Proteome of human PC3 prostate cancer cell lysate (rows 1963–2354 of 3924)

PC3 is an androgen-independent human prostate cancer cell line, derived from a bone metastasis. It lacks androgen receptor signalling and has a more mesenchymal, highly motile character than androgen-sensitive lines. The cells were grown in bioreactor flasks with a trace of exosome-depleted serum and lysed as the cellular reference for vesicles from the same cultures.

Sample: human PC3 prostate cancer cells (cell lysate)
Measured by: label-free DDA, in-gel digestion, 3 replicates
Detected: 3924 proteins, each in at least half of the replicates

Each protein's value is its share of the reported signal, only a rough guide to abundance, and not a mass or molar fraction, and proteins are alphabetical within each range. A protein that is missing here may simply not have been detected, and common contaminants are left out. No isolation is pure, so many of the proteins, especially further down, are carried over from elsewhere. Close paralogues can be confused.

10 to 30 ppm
ABAT: usual location: mitochondrion; ABHD12: usual location: endoplasmic reticulum; ABHD2: usual location: cell projection and cilium; ACIN1: usual location: nucleus and nucleoplasm; ACOT1: usual location: cytoplasm and cytosol; ACP1: usual location: cytoplasm; ACSM3: usual location: mitochondrion; ACSS1: usual location: mitochondrion; ADAM15: usual location: endomembrane system and cell junction; ADAMTS1: usual location: secreted and extracellular space; ADD1: usual location: cytoplasm and cytoskeleton; ADRM1: usual location: cytoplasm and nucleus; AGPAT1: usual location: endoplasmic reticulum; AHCTF1: usual location: cytoplasm and nucleus; AIDA; AKAP1: usual location: mitochondrion; AKAP9: usual location: Golgi and cytoplasm; ALDH1B1: usual location: mitochondrion; ALYREF: usual location: nucleus and cytoplasm; AMPD3; ANP32E: usual location: cytoplasm and nucleus; ANTXR2: usual location: cell membrane and endoplasmic reticulum; AP1G2: usual location: Golgi and cytoplasmic vesicle membrane.
AP2A2: usual location: cell membrane and membrane; APOD: usual location: secreted; APPL1: usual location: early endosome membrane and nucleus; ARFGEF3: usual location: cytoplasm and cytoplasmic vesicle; ARFIP2: usual location: Golgi; ARHGAP35: usual location: cytoplasm and cytoskeleton; ARL2: usual location: mitochondrion and cytoplasm; ARMC1: usual location: cytoplasm and mitochondrion; ARPC3: usual location: cytoplasm and cytoskeleton; ASAH1: usual location: lysosome and secreted; ASH2L: usual location: nucleus; ASS1: usual location: cytoplasm and cytosol; ATP11C: usual location: cell membrane and endoplasmic reticulum; ATP5MF: usual location: mitochondrion; ATP6V1E1: usual location: apical cell membrane and cytoplasmic vesicle; ATXN2L: usual location: membrane and cytoplasm; B4GALT1: usual location: Golgi and cell membrane; BABAM2: usual location: cytoplasm and nucleus; BMS1: usual location: nucleus and nucleolus; BRI3BP: usual location: mitochondrion; C1R: usual location: secreted and cell surface; CAB39L; CAP2: usual location: cell membrane.
CAPN5; CARHSP1: usual location: cytoplasm and p-body; CARS2: usual location: mitochondrion; CBS: usual location: cytoplasm and nucleus; CC2D1A: usual location: cytoplasm and nucleus; CCAR1: usual location: cytoplasm and perinuclear region; CCDC6: usual location: cytoplasm and cytoskeleton; CCDC93: usual location: early endosome; CD109: usual location: cell membrane; CDC73: usual location: nucleus; CDH1: usual location: cell junction and adherens junction; CDK4: usual location: cytoplasm and nucleus; CDK5: usual location: cytoplasm and nucleus; CDK9: usual location: nucleus and cytoplasm; CELSR2: usual location: cell membrane; CFI: usual location: secreted and extracellular space; CHERP: usual location: cytoplasm and perinuclear region; CHMP2A: usual location: late endosome membrane and nucleus; CHP1: usual location: nucleus and cytoplasm; CIAO2B: usual location: nucleus and cytoplasm; CIP2A: usual location: cytoplasm and chromosome; CLASP1: usual location: cytoplasm and cytoskeleton; CMSS1.
CNOT9: usual location: nucleus and cytoplasm; COG2: usual location: Golgi; COG3: usual location: Golgi; COG7: usual location: Golgi; COG8: usual location: Golgi; COPS7A: usual location: cytoplasm and nucleus; CPE: usual location: cytoplasmic vesicle and secretory vesicle; CPSF7: usual location: nucleus and cytoplasm; CRK: usual location: cytoplasm and cell membrane; CRNKL1: usual location: nucleus; CRTAP: usual location: secreted and extracellular space; CTHRC1: usual location: secreted and extracellular space; CTSH: usual location: lysosome; CTTN: usual location: cytoplasm and cytoskeleton; CYB5A: usual location: endoplasmic reticulum and microsome membrane; DBNL: usual location: cytoplasm and cytoskeleton; DCTN3: usual location: cytoplasm and cytoskeleton; DDT: usual location: cytoplasm; DDX19A: usual location: cytoplasm and nucleus; DDX41: usual location: nucleus and cytoplasm; DDX52: usual location: nucleus and nucleolus; DHX36: usual location: nucleus and cytoplasm; DIABLO: usual location: mitochondrion and cytoplasm.
DIS3L2: usual location: cytoplasm and p-body; DNAJA3: usual location: mitochondrion and cytoplasm; DPCD; DUSP3: usual location: nucleus and cytoplasm; DYNC1LI2: usual location: cytoplasm and cytoskeleton; EBNA1BP2: usual location: nucleus and nucleolus; EIF1AY: usual location: cytoplasm; EIF2AK4: usual location: cytoplasm; EIF2B2: usual location: cytoplasm and cytosol; EIF2B3: usual location: cytoplasm and cytosol; EIF4H: usual location: cytoplasm and perinuclear region; ELP2: usual location: cytoplasm and nucleus; ELP3: usual location: cytoplasm and nucleus; EMC2: usual location: endoplasmic reticulum; EMC3: usual location: endoplasmic reticulum; ENPP1: usual location: cell membrane and basolateral cell membrane; EPB41L2: usual location: cytoplasm and cytoskeleton; EPCAM: usual location: lateral cell membrane and cell junction; EPDR1: usual location: lysosome and secreted; ERC1: usual location: cytoplasm and cytoskeleton; ERLEC1: usual location: endoplasmic reticulum; ETFDH: usual location: mitochondrion; ETHE1: usual location: cytoplasm and nucleus.
EXOC7: usual location: cytoplasm and cytosol; EXOSC4: usual location: cytoplasm and nucleus; F11R: usual location: cell junction and tight junction; FABP4: usual location: cytoplasm and nucleus; FAM98A; FAM98B: usual location: nucleus and cytoplasm; FASTKD5: usual location: mitochondrion; FBXL18; FEN1: usual location: nucleus and nucleolus; FKBP2: usual location: endoplasmic reticulum; FKBP5: usual location: cytoplasm and nucleus; FLAD1: usual location: mitochondrion and cytoplasm; FSTL1: usual location: secreted; FTO: usual location: nucleus and cytoplasm; FTSJ3: usual location: nucleus and nucleolus; FXR2: usual location: cytoplasm and cytoplasmic ribonucleoprotein granule; G3BP2: usual location: cytoplasm and stress granule; GASK1B: usual location: Golgi; GCC2: usual location: cytoplasm and Golgi; GIPC1: usual location: cytoplasm and membrane; GNAI3: usual location: cytoplasm and cell membrane; GNL1; GNPNAT1: usual location: Golgi and endosome membrane.
GOLM1: usual location: Golgi; GPAT3: usual location: endoplasmic reticulum; GPD1L: usual location: cytoplasm; GRK2: usual location: cytoplasm and cell membrane; GTF3C1: usual location: nucleus; HADH: usual location: mitochondrion; HAS3: usual location: cell membrane and Golgi; HEBP2: usual location: cytoplasm and mitochondrion; HECTD3: usual location: cytoplasm and perinuclear region; HELZ2: usual location: cytoplasm; HMOX2: usual location: microsome membrane and endoplasmic reticulum; HRAS: usual location: cell membrane and Golgi; HS6ST1: usual location: membrane; HSDL2: usual location: peroxisome and mitochondrion; HSPA13: usual location: microsome and endoplasmic reticulum; IDI1: usual location: peroxisome; IGF2BP3: usual location: nucleus and cytoplasm; IMP4: usual location: nucleus and nucleolus; INTS13: usual location: nucleus and cytoplasm; INTS3: usual location: nucleus and cytoplasm; IRF2BPL: usual location: nucleus; IST1: usual location: cytoplasmic vesicle and cytoplasm; ITGB3: usual location: cell membrane and cell projection.
JMJD6: usual location: nucleus and nucleoplasm; L2HGDH: usual location: mitochondrion; LAS1L: usual location: nucleus and nucleolus; LCN2: usual location: secreted and cytoplasmic granule lumen; LEMD2: usual location: nucleus and cytoplasm; LRFN1: usual location: membrane and synapse; LRSAM1: usual location: cytoplasm; LSG1: usual location: cytoplasm and endoplasmic reticulum; LSM12: usual location: cytoplasm; LUC7L3: usual location: nucleus; LYAR: usual location: nucleus and nucleolus; LYPLA1: usual location: cytoplasm and cell membrane; M6PR: usual location: lysosome; MACROH2A2: usual location: nucleus and chromosome; MAD1L1: usual location: nucleus and chromosome; MAK16: usual location: nucleus and nucleolus; MAN1A1: usual location: Golgi; MAN1B1: usual location: endoplasmic reticulum; MAN2A2: usual location: Golgi; MAN2C1: usual location: cytoplasm; MAP4: usual location: cytoplasm and cytoskeleton; MARCHF5: usual location: mitochondrion and endoplasmic reticulum; MARVELD1: usual location: cell membrane and cytoplasm.
MBLAC2: usual location: endoplasmic reticulum and cell membrane; MBNL1: usual location: nucleus and cytoplasm; MEAK7: usual location: membrane and cytoplasm; MED17: usual location: nucleus; MEMO1; MESD: usual location: endoplasmic reticulum; METTL13: usual location: cytoplasm and nucleus; MFGE8: usual location: membrane and secreted; MFN2: usual location: mitochondrion; MIOS: usual location: lysosome; MLKL: usual location: cytoplasm and cell membrane; MMGT1: usual location: endoplasmic reticulum and Golgi; MPRIP: usual location: cytoplasm and cytoskeleton; MRE11: usual location: nucleus and chromosome; MRI1: usual location: nucleus and cytoplasm; MRPL19: usual location: mitochondrion; MRPL3: usual location: mitochondrion; MRPL39: usual location: mitochondrion; MRPL4: usual location: mitochondrion; MRPS18B: usual location: mitochondrion; MRPS2: usual location: mitochondrion; MRPS31: usual location: mitochondrion; MT-ND4: usual location: mitochondrion.
MTARC1: usual location: mitochondrion and membrane; NAP1L4: usual location: nucleus and cytoplasm; NBAS: usual location: cytoplasm and endoplasmic reticulum; NCDN: usual location: cytoplasm and cytosol; NDUFA10: usual location: mitochondrion; NDUFAF1: usual location: mitochondrion; NDUFB10: usual location: mitochondrion; NEK9: usual location: cytoplasm and nucleus; NELFA: usual location: nucleus; NELFB: usual location: nucleus; NEMF: usual location: cytoplasm and cytosol; NIPSNAP1: usual location: mitochondrion; NOC4L: usual location: nucleus and nucleolus; NOP53: usual location: nucleus and nucleolus; NT5DC3; NUMB: usual location: cell membrane and endosome membrane; NUP37: usual location: chromosome and centromere; NUP62: usual location: nucleus and nuclear pore complex; NUP88: usual location: nucleus and nuclear pore complex; OSBPL9: usual location: late endosome membrane and Golgi; OXSM: usual location: mitochondrion; P3H1: usual location: endoplasmic reticulum and secreted; PABPN1: usual location: nucleus and cytoplasm.
PALS2: usual location: membrane; PARL: usual location: mitochondrion and nucleus; PBK; PBRM1: usual location: nucleus; PCCA: usual location: mitochondrion; PCYT2; PDCD10: usual location: cytoplasm and Golgi; PDK3: usual location: mitochondrion; PDZD8: usual location: endoplasmic reticulum; PEDS1: usual location: endoplasmic reticulum; PFDN2: usual location: nucleus and cytoplasm; PFKFB2; PIGS: usual location: endoplasmic reticulum; PIP4K2C: usual location: endoplasmic reticulum and cytoplasm; PIP4P2: usual location: late endosome membrane and lysosome; PIR: usual location: nucleus and cytoplasm; PITPNA: usual location: cytoplasm and nucleus; PLBD2: usual location: lysosome; PLD3: usual location: endoplasmic reticulum and lysosome; PLPBP; PLPP3: usual location: cell membrane and basolateral cell membrane; PLXNB2: usual location: cell membrane; PMM2: usual location: cytoplasm.
POLR1A: usual location: nucleus and nucleolus; PPAN: usual location: nucleus and nucleolus; PPM1A: usual location: nucleus and cytoplasm; PPM1F; PPM1G: usual location: cytoplasm and membrane; PPME1; PPP1R10: usual location: nucleus and chromosome; PPP6C: usual location: mitochondrion and cytoplasm; PROCR: usual location: membrane; PRPF3: usual location: nucleus; PRPSAP1; PRUNE1: usual location: cytoplasm and nucleus; PSAP: usual location: lysosome and secreted; PSMB8: usual location: cytoplasm and nucleus; PSMF1: usual location: cytoplasm and endoplasmic reticulum; PSMG1: usual location: cytoplasm and endoplasmic reticulum; PTER: usual location: cytoplasm and cytosol; PTGR2: usual location: cytoplasm; PTPN23: usual location: nucleus and cytoplasm; PUM3: usual location: nucleus and nucleolus; Q6ZSR9 (Uncharacterized protein FLJ45252); QPCTL: usual location: Golgi; QSOX2: usual location: membrane and secreted.
RAB1B: usual location: cytoplasm and membrane; RAB32: usual location: mitochondrion and cytoplasmic vesicle; RABL3; RALGAPA1: usual location: cytoplasm and nucleus; RANBP1; RANBP9: usual location: cytoplasm and nucleus; RCL1: usual location: nucleus and nucleolus; RDH14; RFC5: usual location: nucleus; RHOT1: usual location: mitochondrion; RICTOR: usual location: cell membrane and endoplasmic reticulum; RMDN3: usual location: mitochondrion and cytoplasm; RPF2: usual location: nucleus and nucleolus; RPL23A: usual location: cytoplasm and nucleus; RPL28: usual location: cytoplasm; RPL29: usual location: cytoplasm; RPL7L1; RPP30: usual location: nucleus and nucleolus; RPS17: usual location: cytoplasm and nucleus; RRAGA: usual location: cytoplasm and nucleus; RRAGC: usual location: cytoplasm and nucleus; RRM2: usual location: cytoplasm and nucleus; RRM2B: usual location: cytoplasm and nucleus.
RRP1: usual location: nucleus and nucleolus; RUFY1: usual location: early endosome membrane; SAE1: usual location: nucleus; SCAMP1: usual location: Golgi and recycling endosome membrane; SDR39U1; SEC22B: usual location: endoplasmic reticulum and Golgi; SELENBP1: usual location: nucleus and cytoplasm; SEPTIN6: usual location: cytoplasm and cytoskeleton; SERBP1: usual location: cytoplasm and nucleus; SERINC1: usual location: endoplasmic reticulum; SERPINE2: usual location: secreted and extracellular space; SETD3: usual location: cytoplasm and nucleus; SF3B2: usual location: nucleus; SHMT1: usual location: cytoplasm; SIGIRR: usual location: membrane; SIGMAR1: usual location: nucleus and cytoplasmic vesicle; SLC25A22: usual location: mitochondrion; SLC30A1: usual location: cell membrane and basolateral cell membrane; SMAD2: usual location: cytoplasm and nucleus; SMARCA4: usual location: nucleus; SMARCC2: usual location: nucleus; SMPDL3B: usual location: secreted and cell membrane; SNX4: usual location: early endosome membrane.
SPG7: usual location: mitochondrion; SRSF2: usual location: nucleus and nucleoplasm; SRSF9: usual location: nucleus; ST14: usual location: membrane; STARD3NL: usual location: late endosome membrane; STAU1: usual location: cytoplasm and rough endoplasmic reticulum; STBD1: usual location: preautophagosomal structure membrane and endoplasmic reticulum; STON2: usual location: cytoplasm and membrane; STUB1: usual location: cytoplasm and nucleus; SUGP2: usual location: nucleus; TAPBP: usual location: endoplasmic reticulum; TBC1D17: usual location: cytoplasmic vesicle and autophagosome; TBC1D9B: usual location: membrane; TFAM: usual location: mitochondrion; TFPI: usual location: secreted and microsome membrane; THOC2: usual location: nucleus and cytoplasm; THOC3: usual location: nucleus; TIAL1: usual location: nucleus and cytoplasm; TIMM21: usual location: mitochondrion; TIMMDC1: usual location: mitochondrion; TMED1: usual location: cell membrane and endoplasmic reticulum; TMEM106B: usual location: late endosome membrane and lysosome; TMEM41A: usual location: membrane.
TMPO: usual location: nucleus and chromosome; TMTC3: usual location: membrane and endoplasmic reticulum; TNC: usual location: secreted and extracellular space; TNKS1BP1: usual location: nucleus and cytoplasm; TOR1AIP1: usual location: nucleus; TPD52L2; TPMT: usual location: cytoplasm; TPRG1L: usual location: cytoplasmic vesicle and secretory vesicle; TPT1: usual location: cytoplasm; TRAPPC11: usual location: Golgi; TRIM38: usual location: cytoplasm; TRNT1: usual location: mitochondrion and cytoplasm; TSNAX: usual location: cytoplasm and perinuclear region; TTC1; TTC21B: usual location: cytoplasm and cytoskeleton; TTC4: usual location: nucleus and nucleoplasm; TTI1: usual location: cytoplasm; TTYH2: usual location: cell membrane; TWNK: usual location: mitochondrion; UBE2E3: usual location: nucleus and cytoplasm; UBE2Q1: usual location: nucleus and cell projection; UBE4A: usual location: cytoplasm; UBFD1.
UBQLN2: usual location: cytoplasm and nucleus; UBR2: usual location: nucleus and chromosome; UCHL5: usual location: cytoplasm and nucleus; UCK2; UTP15: usual location: nucleus and nucleolus; VAMP7: usual location: cytoplasmic vesicle and secretory vesicle membrane; VAV2; VPS25: usual location: cytoplasm and endosome membrane; VPS26B: usual location: cytoplasm and membrane; VPS4A: usual location: late endosome membrane and midbody; VPS51: usual location: Golgi and recycling endosome; VPS52: usual location: Golgi and endosome membrane; VTA1: usual location: cytoplasm and endosome membrane; WDR43: usual location: nucleus and nucleolus; WDR46: usual location: nucleus and nucleolus; WDR48: usual location: nucleus and cytoplasm; WLS: usual location: Golgi and cytoplasmic vesicle membrane; YLPM1: usual location: nucleus; YTHDF1: usual location: cytoplasm and p-body; ZC3H15: usual location: cytoplasm and nucleus; ZFR: usual location: nucleus and cytoplasm; ZFYVE27: usual location: recycling endosome membrane and endoplasmic reticulum; ZNFX1: usual location: mitochondrion and cytoplasm.
ZPR1: usual location: nucleus and nucleolus.